NUBP1 (nucleotide binding protein 1), Equus caballus

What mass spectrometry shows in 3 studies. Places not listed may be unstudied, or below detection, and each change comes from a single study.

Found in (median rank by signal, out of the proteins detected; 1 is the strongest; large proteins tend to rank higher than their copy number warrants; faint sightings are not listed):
• left atrium | #2100 of 3500 (2 studies, 1400 to 2900)
• myofibroblasts | #2200 of 3200 (1 study)
• left ventricle | #3100 of 4500 (1 study)
• right ventricle | #3200 of 4600 (1 study)
• right atrium | #3300 of 4800 (1 study)